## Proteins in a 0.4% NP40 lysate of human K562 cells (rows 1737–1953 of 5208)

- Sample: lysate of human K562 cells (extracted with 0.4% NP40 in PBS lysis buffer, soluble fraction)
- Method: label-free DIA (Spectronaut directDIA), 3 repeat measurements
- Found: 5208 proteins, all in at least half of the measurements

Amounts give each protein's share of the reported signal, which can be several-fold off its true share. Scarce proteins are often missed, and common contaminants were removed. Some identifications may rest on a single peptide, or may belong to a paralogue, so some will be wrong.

- RPAP3 RNA polymerase II-associated protein 3 [Q9H6T3]: 91 ppm
- SNX6 Sorting nexin-6 [Q9UNH7]: 91 ppm
- USP39 Ubiquitin carboxyl-terminal hydrolase 39 [Q53GS9]: 91 ppm
- SLC35A4 SLC35A4 upstream open reading frame protein [L0R6Q1]: 91 ppm
- SACM1L Phosphatidylinositol-3-phosphatase SAC1 [Q9NTJ5]: 91 ppm
- NFS1 Cysteine desulfurase [Q9Y697]: 91 ppm
- TTC27 Tetratricopeptide repeat protein 27 [Q6P3X3]: 91 ppm
- NDUFB8 NADH dehydrogenase [ubiquinone] 1 beta subcomplex subunit 8, mitochondrial [O95169]: 91 ppm
- NPLOC4 Nuclear protein localization protein 4 homolog [Q8TAT6]: 91 ppm
- TTC9C Tetratricopeptide repeat protein 9C [Q8N5M4]: 91 ppm
- CARM1 Histone-arginine methyltransferase CARM1 [Q86X55]: 91 ppm
- YRDC Threonylcarbamoyl-AMP synthase [Q86U90]: 90 ppm
- JAGN1 Protein jagunal homolog 1 [Q8N5M9]: 90 ppm
- NBAS NBAS subunit of NRZ tethering complex [A2RRP1]: 90 ppm
- PSME3IP1 PSME3-interacting protein [Q9GZU8]: 90 ppm
- CYP51A1 Lanosterol 14-alpha demethylase [Q16850]: 90 ppm
- PTGES2 Prostaglandin E synthase 2 [Q9H7Z7]: 90 ppm
- MAP2K2 Dual specificity mitogen-activated protein kinase kinase 2 [P36507]: 90 ppm
- AP1S2 AP-1 complex subunit sigma-2 [P56377]: 90 ppm
- AFG2A ATPase family gene 2 protein homolog A [Q8NB90]: 90 ppm
- NCAPG Condensin complex subunit 3 [Q9BPX3]: 90 ppm
- SLC2A3 Solute carrier family 2, facilitated glucose transporter member 3 [P11169]: 90 ppm
- GADD45GIP1 Large ribosomal subunit protein mL64 [Q8TAE8]: 90 ppm
- ERI1 3'-5' exoribonuclease 1 [Q8IV48]: 90 ppm
- MPDU1 Mannose-P-dolichol utilization defect 1 protein [O75352]: 89 ppm
- RAB3GAP2 Rab3 GTPase-activating protein non-catalytic subunit [Q9H2M9]: 89 ppm
- RAB5A Ras-related protein Rab-5A [P20339]: 89 ppm
- PIGT GPI-anchor transamidase component PIGT [Q969N2]: 89 ppm
- PPIP5K2 Inositol hexakisphosphate and diphosphoinositol-pentakisphosphate kinase 2 [O43314]: 89 ppm
- ATP2A3 Sarcoplasmic/endoplasmic reticulum calcium ATPase 3 [Q93084]: 89 ppm
- NAE1 NEDD8-activating enzyme E1 regulatory subunit [Q13564]: 89 ppm
- PRPSAP1 Phosphoribosyl pyrophosphate synthase-associated protein 1 [Q14558]: 89 ppm
- YARS2 Tyrosine--tRNA ligase, mitochondrial [Q9Y2Z4]: 89 ppm
- ADI1 Acireductone dioxygenase [Q9BV57]: 89 ppm
- UBA3 NEDD8-activating enzyme E1 catalytic subunit [Q8TBC4]: 89 ppm
- PIP4K2C Phosphatidylinositol 5-phosphate 4-kinase type-2 gamma [Q8TBX8]: 89 ppm
- NDUFA5 NADH dehydrogenase [ubiquinone] 1 alpha subcomplex subunit 5 [Q16718]: 89 ppm
- SYAP1 Synapse-associated protein 1 [Q96A49]: 89 ppm
- TMX2 Thioredoxin-related transmembrane protein 2 [Q9Y320]: 88 ppm
- XPNPEP1 Xaa-Pro aminopeptidase 1 [Q9NQW7]: 88 ppm
- GLS Glutaminase kidney isoform, mitochondrial [O94925]: 88 ppm
- MT-CYB Cytochrome b [P00156]: 88 ppm, found in 2 of 3
- APOO MICOS complex subunit MIC26 [Q9BUR5]: 88 ppm
- RNF126 E3 ubiquitin-protein ligase RNF126 [Q9BV68]: 88 ppm
- SLC25A11 Mitochondrial 2-oxoglutarate/malate carrier protein [Q02978]: 88 ppm
- BUD31 Protein BUD31 homolog [P41223]: 88 ppm
- NBN Nibrin [O60934]: 88 ppm
- KIF2A Kinesin-like protein KIF2A [O00139]: 88 ppm
- RCOR1 REST corepressor 1 [Q9UKL0]: 88 ppm
- CIAO2A Cytosolic iron-sulfur assembly component 2A [Q9H5X1]: 88 ppm
- MRPL49 Large ribosomal subunit protein mL49 [Q13405]: 88 ppm
- PIP4K2A Phosphatidylinositol 5-phosphate 4-kinase type-2 alpha [P48426]: 88 ppm
- LRRC40 Leucine-rich repeat-containing protein 40 [Q9H9A6]: 88 ppm
- PITHD1 PITH domain-containing protein 1 [Q9GZP4]: 88 ppm
- NTMT1 N-terminal Xaa-Pro-Lys N-methyltransferase 1 [Q9BV86]: 87 ppm
- HINT2 Adenosine 5'-monophosphoramidase HINT2 [Q9BX68]: 87 ppm
- NELFCD Negative elongation factor C/D [Q8IXH7]: 87 ppm
- SLK STE20-like serine/threonine-protein kinase [Q9H2G2]: 87 ppm
- RBM25 RNA-binding protein 25 [P49756]: 87 ppm
- EPPK1 Epiplakin [P58107]: 87 ppm
- PCM1 Pericentriolar material 1 protein [Q15154]: 87 ppm
- COX20 Cytochrome c oxidase assembly protein COX20, mitochondrial [Q5RI15]: 87 ppm
- RNPS1 RNA-binding protein with serine-rich domain 1 [Q15287]: 86 ppm
- TNPO3 Transportin-3 [Q9Y5L0]: 86 ppm
- STAT3 Signal transducer and activator of transcription 3 [P40763]: 86 ppm
- COPS7B COP9 signalosome complex subunit 7b [Q9H9Q2]: 86 ppm
- ATAD3B ATPase family AAA domain-containing protein 3B [Q5T9A4]: 86 ppm
- NUBP2 Cytosolic Fe-S cluster assembly factor NUBP2 [Q9Y5Y2]: 86 ppm
- PSMB9 Proteasome subunit beta type-9 [P28065]: 86 ppm
- ENDOG Endonuclease G, mitochondrial [Q14249]: 86 ppm
- PMM2 Phosphomannomutase 2 [O15305]: 86 ppm
- AP1S1 AP-1 complex subunit sigma-1A [P61966]: 86 ppm
- PTRH2 Peptidyl-tRNA hydrolase 2, mitochondrial [Q9Y3E5]: 86 ppm
- DNAJC1 DnaJ homolog subfamily C member 1 [Q96KC8]: 86 ppm
- UBFD1 Ubiquitin domain-containing protein UBFD1 [O14562]: 86 ppm
- PCNP PEST proteolytic signal-containing nuclear protein [Q8WW12]: 86 ppm
- SNAP23 Synaptosomal-associated protein 23 [O00161]: 86 ppm
- PEA15 Astrocytic phosphoprotein PEA-15 [Q15121]: 86 ppm
- NDUFB4 NADH dehydrogenase [ubiquinone] 1 beta subcomplex subunit 4 [O95168]: 86 ppm
- TBL1XR1 F-box-like/WD repeat-containing protein TBL1XR1 [Q9BZK7]: 85 ppm
- L2HGDH L-2-hydroxyglutarate dehydrogenase, mitochondrial [Q9H9P8]: 85 ppm
- WBP11 WW domain-binding protein 11 [Q9Y2W2]: 85 ppm
- STT3B Dolichyl-diphosphooligosaccharide--protein glycosyltransferase subunit STT3B [Q8TCJ2]: 85 ppm
- ZFR Zinc finger RNA-binding protein [Q96KR1]: 85 ppm
- SARS2 Serine--tRNA ligase, mitochondrial [Q9NP81]: 85 ppm
- NDUFA4 Cytochrome c oxidase subunit NDUFA4 [O00483]: 85 ppm
- CARHSP1 Calcium-regulated heat-stable protein 1 [Q9Y2V2]: 85 ppm
- GTF2F1 General transcription factor IIF subunit 1 [P35269]: 85 ppm
- CSNK2A1 Casein kinase II subunit alpha [P68400]: 85 ppm
- TUBG1 Tubulin gamma-1 chain [P23258]: 85 ppm
- CD151 CD151 antigen [P48509]: 85 ppm
- STAT1 Signal transducer and activator of transcription 1-alpha/beta [P42224]: 84 ppm
- EXOSC10 Exosome complex component 10 [Q01780]: 84 ppm
- SEPHS1 Selenide, water dikinase 1 [P49903]: 84 ppm
- HSBP1 Heat shock factor-binding protein 1 [O75506]: 84 ppm
- ATP6V0A1 V-type proton ATPase 116 kDa subunit a 1 [Q93050]: 84 ppm
- FLOT1 Flotillin-1 [O75955]: 84 ppm
- UBE2R2 Ubiquitin-conjugating enzyme E2 R2 [Q712K3]: 84 ppm
- TIMM10 Mitochondrial import inner membrane translocase subunit Tim10 [P62072]: 84 ppm
- KIF11 Kinesin-like protein KIF11 [P52732]: 84 ppm
- DNAJA3 DnaJ homolog subfamily A member 3, mitochondrial [Q96EY1]: 84 ppm
- ARL1 ADP-ribosylation factor-like protein 1 [P40616]: 84 ppm
- CUL1 Cullin-1 [Q13616]: 84 ppm
- THOC1 THO complex subunit 1 [Q96FV9]: 84 ppm
- CUL4B Cullin-4B [Q13620]: 84 ppm
- MRPS15 Small ribosomal subunit protein uS15m [P82914]: 84 ppm
- ALDH16A1 Aldehyde dehydrogenase family 16 member A1 [Q8IZ83]: 84 ppm
- SLC35B2 Adenosine 3'-phospho 5'-phosphosulfate transporter 1 [Q8TB61]: 84 ppm
- PPIE Peptidyl-prolyl cis-trans isomerase E [Q9UNP9]: 83 ppm
- ACSS2 Acetyl-coenzyme A synthetase, cytoplasmic [Q9NR19]: 83 ppm
- SLC25A12 Electrogenic aspartate/glutamate antiporter SLC25A12, mitochondrial [O75746]: 83 ppm
- ANKHD1 Ankyrin repeat and KH domain-containing protein 1 [Q8IWZ3]: 83 ppm
- STK24 Serine/threonine-protein kinase 24 [Q9Y6E0]: 83 ppm
- GM2A Ganglioside GM2 activator [P17900]: 83 ppm
- PLP2 Proteolipid protein 2 [Q04941]: 83 ppm, found in 2 of 3
- CNIH4 Protein cornichon homolog 4 [Q9P003]: 83 ppm
- CTPS2 CTP synthase 2 [Q9NRF8]: 83 ppm
- SCP2 Sterol carrier protein 2 [P22307]: 83 ppm
- NDUFA13 NADH dehydrogenase [ubiquinone] 1 alpha subcomplex subunit 13 [Q9P0J0]: 83 ppm
- BRD8 Bromodomain-containing protein 8 [Q9H0E9]: 83 ppm
- NUP155 Nuclear pore complex protein Nup155 [O75694]: 83 ppm
- ALG13 UDP-N-acetylglucosamine transferase subunit ALG13 [Q9NP73]: 82 ppm
- NRBP1 Nuclear receptor-binding protein [Q9UHY1]: 82 ppm
- ZCCHC8 Zinc finger CCHC domain-containing protein 8 [Q6NZY4]: 82 ppm
- TERF2 Telomeric repeat-binding factor 2 [Q15554]: 82 ppm
- POFUT1 GDP-fucose protein O-fucosyltransferase 1 [Q9H488]: 82 ppm
- MAD2L1 Mitotic spindle assembly checkpoint protein MAD2A [Q13257]: 82 ppm
- CSTF1 Cleavage stimulation factor subunit 1 [Q05048]: 82 ppm
- SEC23A Protein transport protein Sec23A [Q15436]: 82 ppm
- UNC45A Protein unc-45 homolog A [Q9H3U1]: 82 ppm
- PPIL2 RING-type E3 ubiquitin-protein ligase PPIL2 [Q13356]: 82 ppm
- FIS1 Mitochondrial fission 1 protein [Q9Y3D6]: 82 ppm
- MTX1 Metaxin-1 [Q13505]: 82 ppm
- MRPS18A Large ribosomal subunit protein mL66 [Q9NVS2]: 81 ppm
- ADPRS ADP-ribosylhydrolase ARH3 [Q9NX46]: 81 ppm
- RANBP9 Ran-binding protein 9 [Q96S59]: 81 ppm
- PREB Guanine nucleotide-exchange factor SEC12 [Q9HCU5]: 81 ppm
- PBK Lymphokine-activated killer T-cell-originated protein kinase [Q96KB5]: 81 ppm
- MT-ND6 NADH-ubiquinone oxidoreductase chain 6 [P03923]: 81 ppm
- FN3KRP Ketosamine-3-kinase [Q9HA64]: 81 ppm
- TBC1D13 TBC1 domain family member 13 [Q9NVG8]: 81 ppm
- POGLUT3 Protein O-glucosyltransferase 3 [Q7Z4H8]: 81 ppm
- GBA1 Lysosomal acid glucosylceramidase [P04062]: 81 ppm
- AIP AH receptor-interacting protein [O00170]: 81 ppm
- ERH Enhancer of rudimentary homolog [P84090]: 81 ppm
- DYNLT1 Dynein light chain Tctex-type 1 [P63172]: 81 ppm
- LIMS1 LIM and senescent cell antigen-like-containing domain protein 1 [P48059]: 81 ppm
- MAPK14 Mitogen-activated protein kinase 14 [Q16539]: 81 ppm
- PRPSAP2 Phosphoribosyl pyrophosphate synthase-associated protein 2 [O60256]: 81 ppm
- NLN Neurolysin, mitochondrial [Q9BYT8]: 81 ppm
- TAGLN3 Transgelin-3 [Q9UI15]: 80 ppm
- PHPT1 14 kDa phosphohistidine phosphatase [Q9NRX4]: 80 ppm
- CHMP3 Charged multivesicular body protein 3 [Q9Y3E7]: 80 ppm
- TRAF2 TNF receptor-associated factor 2 [Q12933]: 80 ppm
- AGTRAP Type-1 angiotensin II receptor-associated protein [Q6RW13]: 80 ppm
- MT-ND3 NADH-ubiquinone oxidoreductase chain 3 [P03897]: 80 ppm
- RAB18 Ras-related protein Rab-18 [Q9NP72]: 80 ppm
- SRSF5 Serine/arginine-rich splicing factor 5 [Q13243]: 80 ppm
- UBE2E1 Ubiquitin-conjugating enzyme E2 E1 [P51965]: 80 ppm
- GOLGA5 Golgin subfamily A member 5 [Q8TBA6]: 80 ppm
- MANBA Beta-mannosidase [O00462]: 80 ppm
- PFKM ATP-dependent 6-phosphofructokinase, muscle type [P08237]: 80 ppm
- LUC7L3 Luc7-like protein 3 [O95232]: 80 ppm
- MRPL18 Large ribosomal subunit protein uL18m [Q9H0U6]: 80 ppm
- M6PR Cation-dependent mannose-6-phosphate receptor [P20645]: 79 ppm
- DUSP3 Dual specificity protein phosphatase 3 [P51452]: 79 ppm
- MARCKS Myristoylated alanine-rich C-kinase substrate [P29966]: 79 ppm
- NUBP1 Cytosolic Fe-S cluster assembly factor NUBP1 [P53384]: 79 ppm
- CPPED1 Serine/threonine-protein phosphatase CPPED1 [Q9BRF8]: 79 ppm
- ARFIP1 Arfaptin-1 [P53367]: 79 ppm
- GRWD1 Glutamate-rich WD repeat-containing protein 1 [Q9BQ67]: 79 ppm
- TMEM214 Transmembrane protein 214 [Q6NUQ4]: 79 ppm
- STX3 Syntaxin-3 [Q13277]: 79 ppm
- PAFAH1B3 Platelet-activating factor acetylhydrolase IB subunit alpha1 [Q15102]: 79 ppm
- YDJC Carbohydrate deacetylase [A8MPS7]: 79 ppm
- IPO11 Importin-11 [Q9UI26]: 79 ppm
- NDUFS2 NADH dehydrogenase [ubiquinone] iron-sulfur protein 2, mitochondrial [O75306]: 79 ppm
- KDM3B Lysine-specific demethylase 3B [Q7LBC6]: 79 ppm
- LTV1 Protein LTV1 homolog [Q96GA3]: 78 ppm
- TOP2A DNA topoisomerase 2-alpha [P11388]: 78 ppm
- S100A13 Protein S100-A13 [Q99584]: 78 ppm
- POLD1 DNA polymerase delta catalytic subunit [P28340]: 78 ppm
- TXNDC9 Thioredoxin domain-containing protein 9 [O14530]: 78 ppm
- OPLAH 5-oxoprolinase [O14841]: 78 ppm
- SF3B6 Splicing factor 3B subunit 6 [Q9Y3B4]: 78 ppm
- NELFA Negative elongation factor A [Q9H3P2]: 78 ppm
- MRPL11 Large ribosomal subunit protein uL11m [Q9Y3B7]: 78 ppm
- SCYL1 N-terminal kinase-like protein [Q96KG9]: 78 ppm
- CUL4A Cullin-4A [Q13619]: 78 ppm
- EHD4 EH domain-containing protein 4 [Q9H223]: 78 ppm
- TRA2B Transformer-2 protein homolog beta [P62995]: 78 ppm
- OPA1 Dynamin-like GTPase OPA1, mitochondrial [O60313]: 78 ppm
- ATP6V1C1 V-type proton ATPase subunit C 1 [P21283]: 78 ppm
- MIX23 Protein MIX23 [Q4VC31]: 78 ppm
- MRPL9 Large ribosomal subunit protein bL9m [Q9BYD2]: 78 ppm
- GMPR2 GMP reductase 2 [Q9P2T1]: 77 ppm
- GALK2 N-acetylgalactosamine kinase [Q01415]: 77 ppm
- TOP1 DNA topoisomerase 1 [P11387]: 77 ppm
- SLC2A1 Solute carrier family 2, facilitated glucose transporter member 1 [P11166]: 77 ppm
- DFFA DNA fragmentation factor subunit alpha [O00273]: 77 ppm
- EIF2B2 Translation initiation factor eIF2B subunit beta [P49770]: 77 ppm
- MAGED2 Melanoma-associated antigen D2 [Q9UNF1]: 77 ppm
- NAA25 N-alpha-acetyltransferase 25, NatB auxiliary subunit [Q14CX7]: 77 ppm
- ARL2 ADP-ribosylation factor-like protein 2 [P36404]: 77 ppm
- NDUFA10 NADH dehydrogenase [ubiquinone] 1 alpha subcomplex subunit 10, mitochondrial [O95299]: 77 ppm
- SUMO2 Small ubiquitin-related modifier 2 [P61956]: 76 ppm
- RAP1GDS1 Rap1 GTPase-GDP dissociation stimulator 1 [P52306]: 76 ppm
- SPR Sepiapterin reductase [P35270]: 76 ppm
- RABL6 Rab-like protein 6 [Q3YEC7]: 76 ppm
- CDC45 Cell division control protein 45 homolog [O75419]: 76 ppm
- SUMO1 Small ubiquitin-related modifier 1 [P63165]: 76 ppm
- MTCH2 Mitochondrial carrier homolog 2 [Q9Y6C9]: 76 ppm
- ACADS Short-chain specific acyl-CoA dehydrogenase, mitochondrial [P16219]: 76 ppm
- RTCA RNA 3'-terminal phosphate cyclase [O00442]: 76 ppm
- PLRG1 Pleiotropic regulator 1 [O43660]: 76 ppm
- CUL5 Cullin-5 [Q93034]: 76 ppm
- NUP37 Nucleoporin Nup37 [Q8NFH4]: 76 ppm